Title: fam49bb – Family with sequence similarity 49 member Bb, Danio rerio

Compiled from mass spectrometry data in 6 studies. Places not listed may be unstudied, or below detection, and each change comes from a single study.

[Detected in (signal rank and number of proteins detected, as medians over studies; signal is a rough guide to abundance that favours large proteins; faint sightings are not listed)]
• gastrointestinal tract | rank 690 of 1700 (1 study)
• larva | rank 2000 of 6000 (1 study)
• sperm | rank 2400 of 4700 (1 study)
• PAC2 cells | rank 3600 of 6400 (1 study)
• liver | rank 3300 of 5200 (1 study)
• larval trunk | rank 3900 of 5700 (1 study)